gnd2 Probable 6-phosphogluconate dehydrogenase,decarboxylating Gnd2, Mycobacterium tuberculosis

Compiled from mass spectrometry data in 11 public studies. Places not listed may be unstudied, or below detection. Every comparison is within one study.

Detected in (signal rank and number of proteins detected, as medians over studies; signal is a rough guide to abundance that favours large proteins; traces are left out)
cultured cells — rank 570 of 2100 (10 studies, middle half 550 to 690)

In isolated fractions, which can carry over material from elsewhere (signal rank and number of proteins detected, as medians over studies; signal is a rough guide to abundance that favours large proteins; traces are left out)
cultured cells, culture medium — rank 160 of 780 (1 study)

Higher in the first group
culture filtrate of Mycobacterium tuberculosis clinical isolate S169 cultures | acid stress pH 4.5 vs pH 6.5 | 1.6× (n=3)